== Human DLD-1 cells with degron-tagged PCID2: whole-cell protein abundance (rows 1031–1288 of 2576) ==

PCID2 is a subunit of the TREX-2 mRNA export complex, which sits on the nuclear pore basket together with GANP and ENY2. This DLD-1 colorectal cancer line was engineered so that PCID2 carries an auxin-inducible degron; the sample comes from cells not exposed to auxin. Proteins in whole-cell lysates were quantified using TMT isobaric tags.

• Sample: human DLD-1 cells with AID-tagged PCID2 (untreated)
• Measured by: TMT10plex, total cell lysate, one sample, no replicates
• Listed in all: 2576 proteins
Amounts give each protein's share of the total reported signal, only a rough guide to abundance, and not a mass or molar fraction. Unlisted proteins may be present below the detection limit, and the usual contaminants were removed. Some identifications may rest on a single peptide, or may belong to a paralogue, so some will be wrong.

• Guanine nucleotide-binding protein G(i) subunit alpha-2 (GNAI2)	100 ppm
• Nuclear pore complex protein Nup160 (NUP160)	100 ppm
• Cleavage and polyadenylation specificity factor subunit 7 (CPSF7)	100 ppm
• Protein BUD31 homolog (BUD31)	100 ppm
• High mobility group protein HMG-I/HMG-Y (HMGA1)	100 ppm
• Ribosomal protein eL22-like (RPL22L1)	100 ppm
• Nuclear receptor coactivator 5 (NCOA5)	100 ppm
• Nucleolysin TIAR (TIAL1)	100 ppm
• E3 ubiquitin-protein ligase UHRF1 (UHRF1)	100 ppm
• Fibronectin type-III domain-containing protein 3A (FNDC3A)	100 ppm
• UV excision repair protein RAD23 homolog B (RAD23B)	100 ppm
• Bifunctional 3'-phosphoadenosine 5'-phosphosulfate synthase 2 (PAPSS2)	100 ppm
• Protein pelota homolog (PELO)	100 ppm
• Lysine-specific demethylase 3B (KDM3B)	100 ppm
• Nuclear cap-binding protein subunit 2 (NCBP2)	99 ppm
• ATP-dependent 6-phosphofructokinase, muscle type (PFKM)	99 ppm
• N-acylneuraminate cytidylyltransferase (CMAS)	99 ppm
• U3 small nucleolar RNA-associated protein 14 homolog A (UTP14A)	98 ppm
• Kinesin-like protein KIF2A (KIF2A)	98 ppm
• Peripheral plasma membrane protein CASK (CASK)	98 ppm
• Abl interactor 1 (ABI1)	97 ppm
• Protein HEXIM1 (HEXIM1)	97 ppm
• DNA ligase 3 (LIG3)	97 ppm
• PDZ and LIM domain protein 7 (PDLIM7)	97 ppm
• Protein MAK16 homolog (MAK16)	97 ppm
• Protein dpy-30 homolog (DPY30)	97 ppm
• General transcription factor IIF subunit 1 (GTF2F1)	97 ppm
• Histone deacetylase 2 (HDAC2)	96 ppm
• Periodic tryptophan protein 1 homolog (PWP1)	96 ppm
• Tumor-associated calcium signal transducer 2 (TACSTD2)	96 ppm
• Protein transport protein Sec24C (SEC24C)	96 ppm
• NF-X1-type zinc finger protein NFXL1 (NFXL1)	96 ppm
• Importin subunit alpha-7 (KPNA6)	96 ppm
• Intercellular adhesion molecule 1 (ICAM1)	96 ppm
• Ribosome biogenesis protein NSA2 homolog (NSA2)	96 ppm
• Flotillin-1 (FLOT1)	96 ppm
• WD repeat-containing protein 18 (WDR18)	95 ppm
• DNA dC->dU-editing enzyme APOBEC-3B (APOBEC3B)	95 ppm
• Serine/threonine-protein phosphatase PP1-alpha catalytic subunit (PPP1CA)	95 ppm
• Midasin (MDN1)	95 ppm
• Serine/threonine-protein kinase MRCK alpha (CDC42BPA)	95 ppm
• Multifunctional methyltransferase subunit TRM112-like protein (TRMT112)	94 ppm
• Pre-mRNA-splicing factor RBM22 (RBM22)	94 ppm
• Ras-related protein Rab-35 (RAB35)	94 ppm
• Protein lin-7 homolog C (LIN7C)	94 ppm
• FMR1-interacting protein NUFIP2 (NUFIP2)	93 ppm
• SAFB-like transcription modulator (SLTM)	93 ppm
• UDP-N-acetylglucosamine--peptide N-acetylglucosaminyltransferase 110 kDa subunit (OGT)	93 ppm
• Flotillin-2 (FLOT2)	93 ppm
• Cell surface hyaluronidase CEMIP2 (CEMIP2)	93 ppm
• Guanine nucleotide-binding protein-like 1 (GNL1)	92 ppm
• Protein FAM98A (FAM98A)	92 ppm
• Coatomer subunit gamma-2 (COPG2)	92 ppm
• Large subunit GTPase 1 homolog (LSG1)	92 ppm
• SWI/SNF complex subunit SMARCC2 (SMARCC2)	92 ppm
• CUB domain-containing protein 1 (CDCP1)	91 ppm
• Ribosomal RNA small subunit methyltransferase NEP1 (EMG1)	91 ppm
• G-patch domain and KOW motifs-containing protein (GPKOW)	91 ppm
• Ubiquitin carboxyl-terminal hydrolase 39 (USP39)	90 ppm
• SWI/SNF-related matrix-associated actin-dependent regulator of chromatin subfamily B member 1 (SMARCB1)	90 ppm
• ATP-dependent RNA helicase DHX30 (DHX30)	90 ppm
• Guanine nucleotide-binding protein G(i) subunit alpha-3 (GNAI3)	90 ppm
• Proline-, glutamic acid- and leucine-rich protein 1 (PELP1)	90 ppm
• Protein FAM91A1 (FAM91A1)	90 ppm
• Serine/threonine-protein phosphatase PP1-gamma catalytic subunit (PPP1CC)	90 ppm
• Selenide, water dikinase 1 (SEPHS1)	89 ppm
• Integrin beta-5 (ITGB5)	89 ppm
• Rab11 family-interacting protein 1 (RAB11FIP1)	89 ppm
• Probable ATP-dependent RNA helicase DDX47 (DDX47)	89 ppm
• Monocarboxylate transporter 1 (SLC16A1)	89 ppm
• SH3 domain-binding protein 4 (SH3BP4)	88 ppm
• Twinfilin-2 (TWF2)	88 ppm
• 60S ribosomal export protein NMD3 (NMD3)	88 ppm
• Myosin phosphatase Rho-interacting protein (MPRIP)	88 ppm
• General transcription factor 3C polypeptide 1 (GTF3C1)	87 ppm
• DNA-directed RNA polymerase I subunit RPA2 (POLR1B)	87 ppm
• Peptidyl-prolyl cis-trans isomerase-like 4 (PPIL4)	87 ppm
• Ribosome biogenesis protein BMS1 homolog (BMS1)	87 ppm
• Protein SEC13 homolog (SEC13)	87 ppm
• Carnitine O-acetyltransferase (CRAT)	86 ppm
• Pre-rRNA-processing protein TSR1 homolog (TSR1)	86 ppm
• Guanine nucleotide-binding protein G(s) subunit alpha isoforms XLas (GNAS)	86 ppm
• Regulation of nuclear pre-mRNA domain-containing protein 2 (RPRD2)	86 ppm
• DNA polymerase epsilon subunit 3 (POLE3)	85 ppm
• Ribosome biogenesis protein BRX1 homolog (BRIX1)	85 ppm
• Pre-mRNA-splicing factor SPF27 (BCAS2)	85 ppm
• HBS1-like protein (HBS1L)	85 ppm
• WD repeat-containing protein 36 (WDR36)	85 ppm
• Chromatin assembly factor 1 subunit B (CHAF1B)	84 ppm
• Protein transport protein Sec23A (SEC23A)	84 ppm
• Nucleoporin p54 (NUP54)	84 ppm
• ATP-dependent RNA helicase DHX29 (DHX29)	84 ppm
• Ephrin type-A receptor 2 (EPHA2)	84 ppm
• Isochorismatase domain-containing protein 1 (ISOC1)	84 ppm
• Probable ATP-dependent RNA helicase DDX23 (DDX23)	84 ppm
• Protein AATF (AATF)	83 ppm
• Ras-related C3 botulinum toxin substrate 1 (RAC1)	83 ppm
• Superkiller complex protein 8 (SKIC8)	83 ppm
• Exosome complex component CSL4 (EXOSC1)	82 ppm
• Set1/Ash2 histone methyltransferase complex subunit ASH2 (ASH2L)	82 ppm
• Cleavage stimulation factor subunit 1 (CSTF1)	82 ppm
• U4/U6 small nuclear ribonucleoprotein Prp31 (PRPF31)	82 ppm
• Rho GTPase-activating protein 35 (ARHGAP35)	82 ppm
• Tyrosine--tRNA ligase, mitochondrial (YARS2)	82 ppm
• Regulator of chromosome condensation (RCC1)	82 ppm
• Dolichyl-diphosphooligosaccharide--protein glycosyltransferase subunit MAGT1 (MAGT1)	81 ppm
• Protein transport protein Sec24A (SEC24A)	81 ppm
• Threonine--tRNA ligase, mitochondrial (TARS2)	81 ppm
• AP-3 complex subunit delta-1 (AP3D1)	81 ppm
• Beta-arrestin-1 (ARRB1)	81 ppm
• Kinesin-like protein KIF23 (KIF23)	81 ppm
• General transcription factor 3C polypeptide 5 (GTF3C5)	81 ppm
• Disks large homolog 1 (DLG1)	81 ppm
• Epidermal growth factor receptor (EGFR)	80 ppm
• Microfibrillar-associated protein 1 (MFAP1)	80 ppm
• ATP-dependent RNA helicase DDX54 (DDX54)	80 ppm
• Chromosome alignment-maintaining phosphoprotein 1 (CHAMP1)	80 ppm
• Cytoplasmic 60S subunit biogenesis factor ZNF622 (ZNF622)	80 ppm
• AP-1 complex subunit mu-2 (AP1M2)	80 ppm
• RNA helicase aquarius (AQR)	80 ppm
• Amyloid-beta precursor protein (APP)	80 ppm
• Exosome complex component RRP45 (EXOSC9)	79 ppm
• E3 ubiquitin-protein ligase BRE1B (RNF40)	79 ppm
• Kinesin-like protein KIF2C (KIF2C)	79 ppm
• General transcription factor 3C polypeptide 4 (GTF3C4)	79 ppm
• U1 small nuclear ribonucleoprotein C (SNRPC)	78 ppm
• Nucleoporin Nup37 (NUP37)	78 ppm
• Peroxisomal bifunctional enzyme (EHHADH)	78 ppm
• Microtubule-actin cross-linking factor 1, isoforms 1/2/3/4/5 (MACF1)	78 ppm
• Protein ITPRID2 (ITPRID2)	78 ppm
• WD repeat-containing protein 75 (WDR75)	77 ppm
• Nucleolar complex protein 3 homolog (NOC3L)	77 ppm
• Zinc finger CCCH domain-containing protein 15 (ZC3H15)	77 ppm
• Procollagen-lysine,2-oxoglutarate 5-dioxygenase 1 (PLOD1)	77 ppm
• SR-related and CTD-associated factor 4 (SCAF4)	77 ppm
• Protein phosphatase 1 regulatory subunit 21 (PPP1R21)	76 ppm
• Metastasis-associated protein MTA2 (MTA2)	76 ppm
• RNA-binding protein NOB1 (NOB1)	76 ppm
• Rho guanine nucleotide exchange factor 2 (ARHGEF2)	76 ppm
• Elongation factor 1-alpha 2 (EEF1A2)	76 ppm
• Anillin (ANLN)	76 ppm
• DNA (cytosine-5)-methyltransferase 1 (DNMT1)	76 ppm
• Specifically androgen-regulated gene protein (SARG)	76 ppm
• Ataxin-2 (ATXN2)	75 ppm
• BRCA2 and CDKN1A-interacting protein (BCCIP)	75 ppm
• Nuclear pore complex protein Nup88 (NUP88)	75 ppm
• Very-long-chain (3R)-3-hydroxyacyl-CoA dehydratase 3 (HACD3)	75 ppm
• DnaJ homolog subfamily A member 3, mitochondrial (DNAJA3)	75 ppm
• Spliceosome-associated protein CWC15 homolog (CWC15)	75 ppm
• Pre-mRNA-splicing factor SYF1 (XAB2)	75 ppm
• Transcription initiation factor IIB (GTF2B)	75 ppm
• Remodeling and spacing factor 1 (RSF1)	75 ppm
• Septin-10 (SEPTIN10)	74 ppm
• Anaphase-promoting complex subunit 7 (ANAPC7)	74 ppm
• Receptor-type tyrosine-protein phosphatase kappa (PTPRK)	74 ppm
• Band 4.1-like protein 1 (EPB41L1)	74 ppm
• Actin-binding protein WASF2 (WASF2)	74 ppm
• Partner of Y14 and mago (PYM1)	74 ppm
• Supervillin (SVIL)	74 ppm
• Procollagen-lysine,2-oxoglutarate 5-dioxygenase 2 (PLOD2)	74 ppm
• Zinc finger CCHC domain-containing protein 8 (ZCCHC8)	73 ppm
• F-box-like/WD repeat-containing protein TBL1XR1 (TBL1XR1)	73 ppm
• Nuclear factor NF-kappa-B p105 subunit (NFKB1)	73 ppm
• Cytoplasmic FMR1-interacting protein 1 (CYFIP1)	73 ppm
• Serine/threonine-protein phosphatase 1 regulatory subunit 10 (PPP1R10)	73 ppm
• Tensin-3 (TNS3)	73 ppm
• Mucin-5AC (MUC5AC)	73 ppm
• FK506-binding protein 15 (FKBP15)	73 ppm
• Ribosomal RNA processing protein 1 homolog A (RRP1)	73 ppm
• Pyrroline-5-carboxylate reductase 2 (PYCR2)	73 ppm
• Targeting protein for Xklp2 (TPX2)	72 ppm
• Luc7-like protein 3 (LUC7L3)	72 ppm
• Phosphatidylinositol-binding clathrin assembly protein (PICALM)	72 ppm
• ATPase family AAA domain-containing protein 2 (ATAD2)	72 ppm
• Small ribosomal subunit protein eS27 (RPS27)	72 ppm
• Nuclear pore glycoprotein p62 (NUP62)	72 ppm
• Pre-mRNA-processing factor 17 (CDC40)	72 ppm
• Sorting nexin-9 (SNX9)	72 ppm
• Large ribosomal subunit protein bL19m (MRPL19)	72 ppm
• Protein SDA1 homolog (SDAD1)	71 ppm
• A-kinase anchor protein 9 (AKAP9)	71 ppm
• Disco-interacting protein 2 homolog B (DIP2B)	71 ppm
• Transcription elongation factor SPT4 (SUPT4H1)	71 ppm
• Histone H1.10 (H1-10)	71 ppm
• Putative RNA-binding protein Luc7-like 1 (LUC7L)	71 ppm
• ATP-dependent RNA helicase DDX39A (DDX39A)	70 ppm
• Exosome complex component 10 (EXOSC10)	70 ppm
• Cyclin-dependent kinase 9 (CDK9)	70 ppm
• Paired amphipathic helix protein Sin3a (SIN3A)	70 ppm
• RelA-associated inhibitor (PPP1R13L)	70 ppm
• S1 RNA-binding domain-containing protein 1 (SRBD1)	70 ppm
• PIH1 domain-containing protein 1 (PIH1D1)	69 ppm
• Aladin (AAAS)	69 ppm
• Tyrosine-protein kinase BAZ1B (BAZ1B)	69 ppm
• DNA-directed RNA polymerases I, II, and III subunit RPABC1 (POLR2E)	69 ppm
• U2 small nuclear ribonucleoprotein B'' (SNRPB2)	68 ppm
• Transformation/transcription domain-associated protein (TRRAP)	68 ppm
• Importin subunit alpha-5 (KPNA1)	68 ppm
• Peptidyl-prolyl cis-trans isomerase E (PPIE)	68 ppm
• ATPase family AAA domain-containing protein 3B (ATAD3B)	68 ppm
• SUN domain-containing protein 2 (SUN2)	68 ppm
• Saccharopine dehydrogenase-like oxidoreductase (SCCPDH)	67 ppm
• YTH domain-containing family protein 3 (YTHDF3)	67 ppm
• SWI/SNF-related matrix-associated actin-dependent regulator of chromatin subfamily A member 4 (SMARCA4)	67 ppm
• Cip1-interacting zinc finger protein (CIZ1)	67 ppm
• RNA-binding protein 47 (RBM47)	67 ppm
• RNA polymerase II-associated factor 1 homolog (PAF1)	67 ppm
• Extended synaptotagmin-2 (ESYT2)	67 ppm
• DNA polymerase delta subunit 2 (POLD2)	67 ppm
• WD repeat-containing protein 70 (WDR70)	66 ppm
• Nucleolar protein 14 (NOP14)	66 ppm
• H/ACA ribonucleoprotein complex subunit 2 (NHP2)	66 ppm
• Ribonucleases P/MRP protein subunit POP1 (POP1)	66 ppm
• ATP-dependent DNA/RNA helicase DHX36 (DHX36)	66 ppm
• Nucleolar GTP-binding protein 2 (GNL2)	65 ppm
• Serine/threonine-protein kinase VRK1 (VRK1)	65 ppm
• Transducin beta-like protein 2 (TBL2)	65 ppm
• AP-3 complex subunit mu-1 (AP3M1)	65 ppm
• Pumilio homolog 3 (PUM3)	65 ppm
• YLP motif-containing protein 1 (YLPM1)	65 ppm
• Eukaryotic translation initiation factor 2D (EIF2D)	65 ppm
• Pre-mRNA-splicing factor ATP-dependent RNA helicase DHX16 (DHX16)	65 ppm
• Liprin-alpha-1 (PPFIA1)	64 ppm
• Coiled-coil and C2 domain-containing protein 1A (CC2D1A)	64 ppm
• Endonuclease domain-containing 1 protein (ENDOD1)	64 ppm
• DNA repair protein XRCC1 (XRCC1)	63 ppm
• Ribosomal biogenesis protein LAS1L (LAS1L)	63 ppm
• 3'-5' RNA helicase YTHDC2 (YTHDC2)	63 ppm
• Ribosomal oxygenase 2 (RIOX2)	63 ppm
• Protein LSM14 homolog A (LSM14A)	63 ppm
• pre-mRNA 3' end processing protein WDR33 (WDR33)	63 ppm
• tRNA (adenine(58)-N(1))-methyltransferase non-catalytic subunit TRM6 (TRMT6)	63 ppm
• Kanadaptin (SLC4A1AP)	63 ppm
• ATP-binding cassette sub-family C member 4 (ABCC4)	63 ppm
• Bifunctional polynucleotide phosphatase/kinase (PNKP)	63 ppm
• Exosome complex component MTR3 (EXOSC6)	62 ppm
• Condensin-2 complex subunit G2 (NCAPG2)	62 ppm
• RRP15-like protein (RRP15)	62 ppm
• Transcriptional repressor p66-beta (GATAD2B)	61 ppm
• Small ribosomal subunit protein uS9m (MRPS9)	61 ppm
• Huntingtin-interacting protein 1 (HIP1)	61 ppm
• Serine/threonine-protein phosphatase 2A catalytic subunit alpha isoform (PPP2CA)	60 ppm
• ESF1 homolog (ESF1)	60 ppm
• Protein polybromo-1 (PBRM1)	60 ppm
• RNA 3'-terminal phosphate cyclase-like protein (RCL1)	60 ppm
• Ribosome production factor 2 homolog (RPF2)	60 ppm
• E3 ubiquitin-protein ligase HERC2 (HERC2)	60 ppm
• ATP-dependent RNA helicase DDX50 (DDX50)	59 ppm
• Pre-mRNA-splicing regulator WTAP (WTAP)	59 ppm
• Dystroglycan 1 (DAG1)	59 ppm
• PRKC apoptosis WT1 regulator protein (PAWR)	59 ppm
• Exosome complex component RRP42 (EXOSC7)	59 ppm
• Sickle tail protein homolog (KIAA1217)	59 ppm
• Histone H1.3 (H1-3)	59 ppm
• ATPase family gene 2 protein homolog A (AFG2A)	59 ppm
• Serine/threonine-protein kinase PRP4 homolog (PRP4K)	59 ppm
• cAMP-dependent protein kinase catalytic subunit alpha (PRKACA)	59 ppm
• Exosome complex component RRP43 (EXOSC8)	59 ppm